**Heat stress and the leaf proteome of upland cotton (Gossypium hirsutum)**

Upland cotton plants were grown at a high day/night temperature of 38/28 °C or under control conditions, and their leaves were collected for label-free SWATH proteomics. The leaves were sampled alongside anthers and developing pollen to contrast vegetative tissue with the reproductive stages, which are thought to be the most heat-sensitive part of the plant.

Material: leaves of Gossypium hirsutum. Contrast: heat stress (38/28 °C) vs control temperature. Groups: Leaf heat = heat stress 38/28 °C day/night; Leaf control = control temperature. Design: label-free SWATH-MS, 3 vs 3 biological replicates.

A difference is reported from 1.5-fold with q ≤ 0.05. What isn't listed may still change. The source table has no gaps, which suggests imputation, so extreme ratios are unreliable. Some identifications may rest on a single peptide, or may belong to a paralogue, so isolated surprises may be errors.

Of 2951 proteins compared, none was higher and 1 lower in “Leaf heat” than in “Leaf control”.

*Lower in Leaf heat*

| id | factor | same direction in | q |
| --- | --- | --- | --- |
| A0A1U8MML3 | 17x | 3/3 | 0.03 |

Only one protein, listed by accession alone, passes the strict test, falling sharply under this heat regime; none passes as higher. The comparison is mainly useful as a vegetative baseline for the heat responses seen in developing pollen.